== OJ1150_E04.123 (Os07g0687500 protein) in Oryza sativa ==

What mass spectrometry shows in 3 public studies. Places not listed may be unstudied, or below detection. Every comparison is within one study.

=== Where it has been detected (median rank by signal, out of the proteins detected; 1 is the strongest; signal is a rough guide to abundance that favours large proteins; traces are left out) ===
• seedling	#1500 of 4200 (1 study)
• seed	#2400 of 6000 (1 study)
• leaf	#2700 of 7700 (2 studies, 1700 to 3800)

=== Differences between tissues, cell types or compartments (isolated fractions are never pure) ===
• seed vs leaf, in Oryza sativa: 1.5× higher (n=3)